**Malectin domain-containing protein (CELE_F44E2.10) in Caenorhabditis elegans**

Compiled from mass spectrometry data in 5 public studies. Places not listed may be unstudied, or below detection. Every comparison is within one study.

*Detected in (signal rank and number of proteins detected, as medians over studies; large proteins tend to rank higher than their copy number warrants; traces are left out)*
young adult | #2000 of 5400 (1 study)
whole organism | #2800 of 5200 (2 studies, 2700 to 2800)
whole animal | #3500 of 6000 (1 study)

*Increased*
ufd-3 mutant vs wild type [whole Caenorhabditis elegans worms]: 1.5-fold (n=3)
ncl-1 RNAi vs control RNAi at adult day 12 [whole adult Caenorhabditis elegans worms fed E. coli HT115]: 1.6-fold (n=5)